Streptomyces coelicolor SCO1906 (Secreted protein)

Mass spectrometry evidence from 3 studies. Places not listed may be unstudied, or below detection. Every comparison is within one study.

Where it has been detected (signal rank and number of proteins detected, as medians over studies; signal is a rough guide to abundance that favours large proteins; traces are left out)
cultured cells — #400 of 1900 (2 studies, 230 to 570)

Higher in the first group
mycelium of Streptomyces coelicolor M145 from batch fermentations; 41 h vs 29 h after inoculation (after vs before phosphate depletion): 5.4× (n=3)
mycelium of Streptomyces coelicolor M1152 from batch fermentations; 65 h vs 33 h after inoculation (after vs before phosphate depletion): 5.6× (n=3)
Streptomyces coelicolor colonies grown on SFM agar; strain 2H1I vs wild type: 2.4× (n=3)
Streptomyces coelicolor colonies grown on SFM agar; strain 8H1B vs wild type: 1.7× (n=3)
Streptomyces coelicolor colonies grown on SFM agar; strain 9H1A vs wild type: 1.7× (n=3)
Streptomyces coelicolor colonies grown on SFM agar; strain 9H1B vs wild type: 1.5× (n=3)